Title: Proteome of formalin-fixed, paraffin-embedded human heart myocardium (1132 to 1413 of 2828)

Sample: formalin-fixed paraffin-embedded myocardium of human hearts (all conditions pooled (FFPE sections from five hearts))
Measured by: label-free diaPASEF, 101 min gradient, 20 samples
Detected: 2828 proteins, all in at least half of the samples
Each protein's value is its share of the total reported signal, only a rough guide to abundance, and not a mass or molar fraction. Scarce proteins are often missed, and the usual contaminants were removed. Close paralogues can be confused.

gene	protein id	protein name	amount (ppm)	seen in
SSPN	Q14714	Sarcospan	79	14/20
COPS6	Q7L5N1	COP9 signalosome complex subunit 6	79	20/20
RAD23A	P54725	UV excision repair protein RAD23 homolog A	79	19/20
CDIPT	O14735	CDP-diacylglycerol--inositol 3-phosphatidyltransferase	79	17/20
RTCB	Q9Y3I0	RNA-splicing ligase RtcB homolog	79	19/20
PRDX4	Q13162	Peroxiredoxin-4	79	20/20
HDHD2	Q9H0R4	Haloacid dehalogenase-like hydrolase domain-containing protein 2	79	20/20
GARS1	P41250	Glycine--tRNA ligase	79	20/20
DAP3	P51398	Small ribosomal subunit protein mS29	79	20/20
FSCN1	Q16658	Fascin	78	20/20
FKBP3	Q00688	Peptidyl-prolyl cis-trans isomerase FKBP3	78	20/20
MRPS23	Q9Y3D9	Small ribosomal subunit protein mS23	78	20/20
HRG	P04196	Histidine-rich glycoprotein	78	20/20
APOBEC2	Q9Y235	C->U-editing enzyme APOBEC-2	78	20/20
IGHA2	P01877	Immunoglobulin heavy constant alpha 2	78	19/20
ITIH1	P19827	Inter-alpha-trypsin inhibitor heavy chain H1	78	20/20
LRPAP1	P30533	Alpha-2-macroglobulin receptor-associated protein	78	20/20
GFM1	Q96RP9	Elongation factor G, mitochondrial	78	20/20
MAPK1	P28482	Mitogen-activated protein kinase 1	77	20/20
RARS1	P54136	Arginine--tRNA ligase, cytoplasmic	77	20/20
HARS1	P12081	Histidine--tRNA ligase, cytoplasmic	77	20/20
USP9X	Q93008	Ubiquitin carboxyl-terminal hydrolase 9X	77	20/20
RRAS	P10301	Ras-related protein R-Ras	77	20/20
LMAN2	Q12907	Vesicular integral-membrane protein VIP36	77	20/20
IGHG3	P01860	Immunoglobulin heavy constant gamma 3	77	20/20
APOA2	P02652	Apolipoprotein A-II	77	19/20
MRPS5	P82675	Small ribosomal subunit protein uS5m	77	20/20
LRRC20	Q8TCA0	Leucine-rich repeat-containing protein 20	77	19/20
PPP2R2A	P63151	Serine/threonine-protein phosphatase 2A 55 kDa regulatory subunit B alpha isoform	77	20/20
TXNRD2	Q9NNW7	Thioredoxin reductase 2, mitochondrial	77	20/20
SORD	Q00796	Sorbitol dehydrogenase	76	20/20
ERP44	Q9BS26	Endoplasmic reticulum resident protein 44	76	20/20
LTA4H	P09960	Leukotriene A-4 hydrolase	76	20/20
DDAH2	O95865	Putative hydrolase DDAH2	76	20/20
APOE	P02649	Apolipoprotein E	76	20/20
NME3	Q13232	Nucleoside diphosphate kinase 3	76	20/20
CAND1	Q86VP6	Cullin-associated NEDD8-dissociated protein 1	76	20/20
COPS3	Q9UNS2	COP9 signalosome complex subunit 3	76	20/20
IQGAP1	P46940	Ras GTPase-activating-like protein IQGAP1	76	20/20
CKAP4	Q07065	Cytoskeleton-associated protein 4	76	20/20
KNG1	P01042	Kininogen-1	76	20/20
LRRC47	Q8N1G4	Leucine-rich repeat-containing protein 47	76	20/20
XRCC6	P12956	X-ray repair cross-complementing protein 6	75	20/20
SEPTIN2	Q15019	Septin-2	75	20/20
IPO7	O95373	Importin-7	75	20/20
MVP	Q14764	Major vault protein	75	20/20
FITM2	Q8N6M3	Acyl-coenzyme A diphosphatase FITM2	75	19/20
NEK7	Q8TDX7	Serine/threonine-protein kinase Nek7	75	20/20
SND1	Q7KZF4	Staphylococcal nuclease domain-containing protein 1	75	20/20
SLC44A2	Q8IWA5	Choline transporter-like protein 2	74	20/20
SSR4	P51571	Translocon-associated protein subunit delta	74	19/20
ABHD14B	Q96IU4	Putative protein-lysine deacylase ABHD14B	74	19/20
FDX1	P10109	Adrenodoxin, mitochondrial	74	19/20
SBDS	Q9Y3A5	Ribosome maturation protein SBDS	74	20/20
TIMM13	Q9Y5L4	Mitochondrial import inner membrane translocase subunit Tim13	74	20/20
ISOC2	Q96AB3	Isochorismatase domain-containing protein 2	74	19/20
PTGFRN	Q9P2B2	Prostaglandin F2 receptor negative regulator	74	20/20
NAPA	P54920	Alpha-soluble NSF attachment protein	73	20/20
UCHL3	P15374	Ubiquitin carboxyl-terminal hydrolase isozyme L3	73	19/20
MRPL58	Q14197	Large ribosomal subunit protein mL62	73	20/20
COPS7A	Q9UBW8	COP9 signalosome complex subunit 7a	73	20/20
MAPRE1	Q15691	Microtubule-associated protein RP/EB family member 1	73	20/20
PPIF	P30405	Peptidyl-prolyl cis-trans isomerase F, mitochondrial	73	19/20
CUTA	O60888	Protein CutA	72	20/20
MICOS10	Q5TGZ0	MICOS complex subunit MIC10	72	20/20
NAXD	Q8IW45	ATP-dependent (S)-NAD(P)H-hydrate dehydratase	72	20/20
SFXN1	Q9H9B4	Sideroflexin-1	72	20/20
RDX	P35241	Radixin	72	20/20
FUBP1	Q96AE4	Far upstream element-binding protein 1	72	19/20
PSMC1	P62191	26S proteasome regulatory subunit 4	72	20/20
ATPAF1	Q5TC12	ATP synthase mitochondrial F1 complex assembly factor 1	72	20/20
PSMA2	P25787	Proteasome subunit alpha type-2	71	20/20
PSMC6	P62333	26S proteasome regulatory subunit 10B	71	20/20
DHRS7	Q9Y394	Dehydrogenase/reductase SDR family member 7	71	20/20
EHD3	Q9NZN3	EH domain-containing protein 3	71	20/20
ISYNA1	Q9NPH2	Inositol-3-phosphate synthase 1	71	20/20
TAX1BP3	O14907	Tax1-binding protein 3	71	20/20
CNN1	P51911	Calponin-1	71	19/20
RAB18	Q9NP72	Ras-related protein Rab-18	71	20/20
NHERF2	Q15599	Na(+)/H(+) exchange regulatory cofactor NHE-RF2	71	20/20
NIT1	Q86X76	Deaminated glutathione amidase	71	20/20
MPST	P25325	3-mercaptopyruvate sulfurtransferase	71	20/20
LTF	P02788	Lactotransferrin	70	20/20
EIF4A1	P60842	Eukaryotic initiation factor 4A-I	70	20/20
CSNK1A1	P48729	Casein kinase I isoform alpha	70	20/20
XPNPEP1	Q9NQW7	Xaa-Pro aminopeptidase 1	70	20/20
PTGR3	Q8N4Q0	Prostaglandin reductase 3	70	20/20
LYPLAL1	Q5VWZ2	Lysophospholipase-like protein 1	70	20/20
ELAVL1	Q15717	ELAV-like protein 1	70	17/20
MYO18A	Q92614	Unconventional myosin-XVIIIa	70	20/20
KLHL41	O60662	Kelch-like protein 41	69	20/20
GPX4	P36969	Phospholipid hydroperoxide glutathione peroxidase GPX4	69	20/20
VPS26A	O75436	Vacuolar protein sorting-associated protein 26A	69	20/20
SH3GLB1	Q9Y371	Endophilin-B1	69	20/20
MFN2	O95140	Mitofusin-2	69	20/20
AARS1	P49588	Alanine--tRNA ligase, cytoplasmic	69	20/20
FAHD1	Q6P587	Oxaloacetate tautomerase FAHD1, mitochondrial	69	20/20
SERPINH1	P50454	Serpin H1	69	20/20
MYADM	Q96S97	Myeloid-associated differentiation marker	69	20/20
MT-ND1	P03886	NADH-ubiquinone oxidoreductase chain 1	69	16/20
NUDT16	Q96DE0	U8 snoRNA-decapping enzyme	69	20/20
PAICS	P22234	Bifunctional phosphoribosylaminoimidazole carboxylase/phosphoribosylaminoimidazole succinocarboxamide synthetase	68	20/20
CFB	P00751	Complement factor B	68	20/20
ME3	Q16798	NADP-dependent malic enzyme, mitochondrial	68	20/20
EMC1	Q8N766	ER membrane protein complex subunit 1	68	20/20
TSFM	P43897	Elongation factor Ts, mitochondrial	68	17/20
STX7	O15400	Syntaxin-7	68	20/20
PFN2	P35080	Profilin-2	68	19/20
SNX1	Q13596	Sorting nexin-1	68	20/20
USP14	P54578	Ubiquitin carboxyl-terminal hydrolase 14	68	20/20
RAB6A	P20340	Ras-related protein Rab-6A	68	20/20
PRKAA2	P54646	5'-AMP-activated protein kinase catalytic subunit alpha-2	68	20/20
HLA-DRB1	P01911	HLA class II histocompatibility antigen, DRB1 beta chain	68	20/20
MAPK14	Q16539	Mitogen-activated protein kinase 14	68	20/20
TXNL1	O43396	Thioredoxin-like protein 1	68	20/20
OBSL1	O75147	Obscurin-like protein 1	68	20/20
PRKAG1	P54619	5'-AMP-activated protein kinase subunit gamma-1	68	19/20
LRG1	P02750	Leucine-rich alpha-2-glycoprotein	67	20/20
EIF3F	O00303	Eukaryotic translation initiation factor 3 subunit F	67	20/20
BZW2	Q9Y6E2	eIF5-mimic protein 1	67	20/20
MRPS34	P82930	Small ribosomal subunit protein mS34	67	20/20
TACO1	Q9BSH4	Translational activator of cytochrome c oxidase 1	67	20/20
GAA	P10253	Lysosomal alpha-glucosidase	67	20/20
MATR3	P43243	Matrin-3	67	20/20
COPS2	P61201	COP9 signalosome complex subunit 2	67	20/20
MRPL47	Q9HD33	Large ribosomal subunit protein uL29m	67	20/20
DHTKD1	Q96HY7	2-oxoadipate dehydrogenase complex component E1	66	20/20
SNRNP70	P08621	U1 small nuclear ribonucleoprotein 70 kDa	66	20/20
SPRYD4	Q8WW59	SPRY domain-containing protein 4	66	20/20
POPDC1	Q8NE79	Popeye domain-containing protein 1	66	19/20
DARS2	Q6PI48	Aspartate--tRNA ligase, mitochondrial	66	20/20
CSE1L	P55060	Exportin-2	66	20/20
HNRNPH3	P31942	Heterogeneous nuclear ribonucleoprotein H3	66	20/20
ATP2B4	P23634	Plasma membrane calcium-transporting ATPase 4	66	20/20
HDHD3	Q9BSH5	Haloacid dehalogenase-like hydrolase domain-containing protein 3	66	20/20
TBCB	Q99426	Tubulin-folding cofactor B	66	20/20
QARS1	P47897	Glutamine--tRNA ligase	66	20/20
LAMP1	P11279	Lysosome-associated membrane glycoprotein 1	66	20/20
PDP1	Q9P0J1	[Pyruvate dehydrogenase [acetyl-transferring]]-phosphatase 1, mitochondrial	66	20/20
NFIB	O00712	Nuclear factor 1 B-type	65	19/20
PLAA	Q9Y263	Phospholipase A-2-activating protein	65	20/20
A1BG	P04217	Alpha-1B-glycoprotein	65	20/20
COQ10A	Q96MF6	Coenzyme Q-binding protein COQ10 homolog A, mitochondrial	65	19/20
MACROH2A1	O75367	Core histone macro-H2A.1	65	20/20
GALK1	P51570	Galactokinase	65	20/20
RPS27	P42677	Small ribosomal subunit protein eS27	65	19/20
KRT8	P05787	Keratin, type II cytoskeletal 8	64	20/20
SNX12	Q9UMY4	Sorting nexin-12	64	20/20
ITGA1	P56199	Integrin alpha-1	64	20/20
PNPO	Q9NVS9	Pyridoxine-5'-phosphate oxidase	64	20/20
CCS	O14618	Copper chaperone for superoxide dismutase	64	20/20
LMNB1	P20700	Lamin-B1	64	20/20
SVIL	O95425	Supervillin	64	20/20
SNRPGP15/SNRPG	A8MWD9	Putative small nuclear ribonucleoprotein G-like protein 15	64	19/20
SAR1A	Q9NR31	Small COPII coat GTPase SAR1A	64	19/20
EIF3K	Q9UBQ5	Eukaryotic translation initiation factor 3 subunit K	64	20/20
NENF	Q9UMX5	Neudesin	64	19/20
ATP6V1B2	P21281	V-type proton ATPase subunit B, brain isoform	64	20/20
HLA-B	P01889	HLA class I histocompatibility antigen, B alpha chain	64	20/20
MRPL4	Q9BYD3	Large ribosomal subunit protein uL4m	64	20/20
COPB2	P35606	Coatomer subunit beta'	64	20/20
GRB2	P62993	Growth factor receptor-bound protein 2	64	20/20
GNPDA1	P46926	Glucosamine-6-phosphate deaminase 1	64	20/20
ERP29	P30040	Endoplasmic reticulum resident protein 29	64	20/20
COASY	Q13057	Bifunctional coenzyme A synthase	63	20/20
HEXA	P06865	Beta-hexosaminidase subunit alpha	63	19/20
SYNE2	Q8WXH0	Nesprin-2	63	19/20
CMPK1	P30085	UMP-CMP kinase	63	20/20
CHP1	Q99653	Calcineurin B homologous protein 1	63	19/20
SMYD2	Q9NRG4	N-lysine methyltransferase SMYD2	63	18/20
MRPL15	Q9P015	Large ribosomal subunit protein uL15m	63	20/20
PDPR	Q8NCN5	Pyruvate dehydrogenase phosphatase regulatory subunit, mitochondrial	62	20/20
LIMCH1	Q9UPQ0	LIM and calponin homology domains-containing protein 1	62	20/20
JCHAIN	P01591	Immunoglobulin J chain	62	20/20
PCYT1A	P49585	Choline-phosphate cytidylyltransferase A	62	19/20
COPB1	P53618	Coatomer subunit beta	62	20/20
C7	P10643	Complement component C7	62	20/20
ARL8B	Q9NVJ2	ADP-ribosylation factor-like protein 8B	62	19/20
EIF3I	Q13347	Eukaryotic translation initiation factor 3 subunit I	62	20/20
PDXP	Q96GD0	Chronophin	62	20/20
MYZAP	P0CAP1	Myocardial zonula adherens protein	62	20/20
PABPC4	Q13310	Polyadenylate-binding protein 4	62	20/20
APPL1	Q9UKG1	DCC-interacting protein 13-alpha	62	20/20
VWF	P04275	von Willebrand factor	62	20/20
AHCYL1	O43865	S-adenosylhomocysteine hydrolase-like protein 1	62	19/20
CSPG4	Q6UVK1	Chondroitin sulfate proteoglycan 4	62	18/20
RSU1	Q15404	Ras suppressor protein 1	61	20/20
USO1	O60763	General vesicular transport factor p115	61	20/20
TECRL	Q5HYJ1	Trans-2,3-enoyl-CoA reductase-like	61	20/20
PTPA	Q15257	Serine/threonine-protein phosphatase 2A activator	61	19/20
ATPAF2	Q8N5M1	ATP synthase mitochondrial F1 complex assembly factor 2	61	20/20
RPS17	P08708	Small ribosomal subunit protein eS17	61	19/20
PMVK	Q15126	Phosphomevalonate kinase	61	20/20
HDGF	P51858	Hepatoma-derived growth factor	61	20/20
LPL	P06858	Lipoprotein lipase	61	20/20
SAR1B	Q9Y6B6	Small COPII coat GTPase SAR1B	61	20/20
STT3A	P46977	Dolichyl-diphosphooligosaccharide--protein glycosyltransferase subunit STT3A	61	20/20
HNRNPR	O43390	Heterogeneous nuclear ribonucleoprotein R	61	20/20
LSS	P48449	Lanosterol synthase	61	20/20
NAPRT	Q6XQN6	Nicotinate phosphoribosyltransferase	61	20/20
AP2M1	Q96CW1	AP-2 complex subunit mu	61	20/20
BCKDK	O14874	Branched-chain alpha-ketoacid dehydrogenase kinase	61	20/20
CD163	Q86VB7	Scavenger receptor cysteine-rich type 1 protein M130	61	18/20
CAV2	P51636	Caveolin-2	61	20/20
GLOD4	Q9HC38	Glyoxalase domain-containing protein 4	61	20/20
PHPT1	Q9NRX4	14 kDa phosphohistidine phosphatase	60	20/20
GLS	O94925	Glutaminase kidney isoform, mitochondrial	60	20/20
MYOF	Q9NZM1	Myoferlin	60	20/20
PANK4	Q9NVE7	4'-phosphopantetheine phosphatase	60	20/20
SEC11A	P67812	Signal peptidase complex catalytic subunit SEC11A	60	20/20
LTBP4	Q8N2S1	Latent-transforming growth factor beta-binding protein 4	60	19/20
DDX3X	O00571	ATP-dependent RNA helicase DDX3X	60	20/20
VAT1	Q99536	Synaptic vesicle membrane protein VAT-1 homolog	60	19/20
PREP	P48147	Prolyl endopeptidase	59	20/20
AGK	Q53H12	Acylglycerol kinase, mitochondrial	59	20/20
PLIN1	O60240	Perilipin-1	59	20/20
SNX3	O60493	Sorting nexin-3	59	20/20
DNAJB6	O75190	DnaJ homolog subfamily B member 6	59	20/20
VPS29	Q9UBQ0	Vacuolar protein sorting-associated protein 29	59	20/20
TMEM205	Q6UW68	Transmembrane protein 205	59	20/20
CPT1A	P50416	Carnitine O-palmitoyltransferase 1, liver isoform	59	20/20
PEPD	P12955	Xaa-Pro dipeptidase	59	20/20
RTRAF	Q9Y224	RNA transcription, translation and transport factor protein	59	20/20
PLPBP	O94903	Pyridoxal phosphate homeostasis protein	59	19/20
PPP3CB	P16298	Serine/threonine-protein phosphatase 2B catalytic subunit beta isoform	59	19/20
PPP1R12C	Q9BZL4	Protein phosphatase 1 regulatory subunit 12C	58	20/20
PSMD9	O00233	26S proteasome non-ATPase regulatory subunit 9	58	19/20
ARMC1	Q9NVT9	Armadillo repeat-containing protein 1	58	20/20
FBLN1	P23142	Fibulin-1	58	20/20
ANP32A	P39687	Acidic leucine-rich nuclear phosphoprotein 32 family member A	58	20/20
LNPEP	Q9UIQ6	Leucyl-cystinyl aminopeptidase	58	20/20
TRMT10C	Q7L0Y3	tRNA methyltransferase 10 homolog C	58	20/20
DNAJB4	Q9UDY4	DnaJ homolog subfamily B member 4	58	20/20
SDR39U1	Q9NRG7	Epimerase family protein SDR39U1	58	19/20
GNA11	P29992	Guanine nucleotide-binding protein subunit alpha-11	58	20/20
EIF3L	Q9Y262	Eukaryotic translation initiation factor 3 subunit L	58	19/20
ABHD11	Q8NFV4	sn-1-specific diacylglycerol lipase ABHD11	58	20/20
UQCC2	Q9BRT2	Ubiquinol-cytochrome c reductase complex assembly factor 2	58	20/20
PGLS	O95336	6-phosphogluconolactonase	58	19/20
ATAD1	Q8NBU5	Outer mitochondrial transmembrane helix translocase	58	20/20
MSRA	Q9UJ68	Mitochondrial peptide methionine sulfoxide reductase	58	19/20
D2HGDH	Q8N465	D-2-hydroxyglutarate dehydrogenase, mitochondrial	58	20/20
NANS	Q9NR45	N-acetylneuraminate-9-phosphate synthase	58	20/20
PTRHD1	Q6GMV3	Putative peptidyl-tRNA hydrolase PTRHD1	58	20/20
COX7A2L	O14548	Cytochrome c oxidase subunit 7A2-like, mitochondrial	57	19/20
DAD1	P61803	Dolichyl-diphosphooligosaccharide--protein glycosyltransferase subunit DAD1	57	19/20
PTCD3	Q96EY7	Small ribosomal subunit protein mS39	57	19/20
ENTPD1	P49961	Ectonucleoside triphosphate diphosphohydrolase 1	57	19/20
KPNA3	O00505	Importin subunit alpha-4	57	20/20
GMFB	P60983	Glia maturation factor beta	57	19/20
PPM1K	Q8N3J5	Protein phosphatase Mn(2+)-dependent 1K	57	20/20
EIF3D	O15371	Eukaryotic translation initiation factor 3 subunit D	57	19/20
MTX1	Q13505	Metaxin-1	57	20/20
VAMP2/VAMP3	P63027	Vesicle-associated membrane protein 2	57	20/20
YBX1	P67809	Y-box-binding protein 1	57	17/20
EIF6	P56537	Eukaryotic translation initiation factor 6	57	19/20
SPATA20	Q8TB22	Spermatogenesis-associated protein 20	57	20/20
SEPTIN7	Q16181	Septin-7	57	19/20
MTPN	P58546	Myotrophin	56	19/20
TIMM50	Q3ZCQ8	Mitochondrial import inner membrane translocase subunit TIM50	56	20/20
PTGDS	P41222	Prostaglandin-H2 D-isomerase	56	20/20
MTAP	Q13126	S-methyl-5'-thioadenosine phosphorylase	56	20/20
LRRFIP2	Q9Y608	Leucine-rich repeat flightless-interacting protein 2	56	20/20
SULT1A1	P50225	Sulfotransferase 1A1	56	20/20
CHMP4B	Q9H444	Charged multivesicular body protein 4b	56	19/20
NUDT4B	A0A024RBG1	Diphosphoinositol polyphosphate phosphohydrolase NUDT4B	56	20/20
MIF	P14174	Macrophage migration inhibitory factor	56	20/20
ARHGDIB	P52566	Rho GDP-dissociation inhibitor 2	56	20/20
VARS1	P26640	Valine--tRNA ligase	56	20/20
COPS4	Q9BT78	COP9 signalosome complex subunit 4	56	20/20
TSG101	Q99816	Tumor susceptibility gene 101 protein	55	20/20
ABCB7	O75027	Iron-sulfur clusters transporter ABCB7, mitochondrial	55	19/20
NUDT21	O43809	Cleavage and polyadenylation specificity factor subunit 5	55	20/20
FABP1	P07148	Fatty acid-binding protein, liver	55	20/20
ILF3	Q12906	Interleukin enhancer-binding factor 3	55	20/20
EMC8	O43402	ER membrane protein complex subunit 8	55	19/20
PFKFB2	O60825	6-phosphofructo-2-kinase/fructose-2,6-bisphosphatase 2	55	19/20
MLIP	Q5VWP3	Muscular LMNA-interacting protein	55	20/20
CTTN	Q14247	Src substrate cortactin	55	20/20
IGKV2-24/IGKV2D-24	A0A0C4DH68	Immunoglobulin kappa variable 2-24	55	20/20
PPP1R7	Q15435	Protein phosphatase 1 regulatory subunit 7	55	19/20
PSMC2	P35998	26S proteasome regulatory subunit 7	55	20/20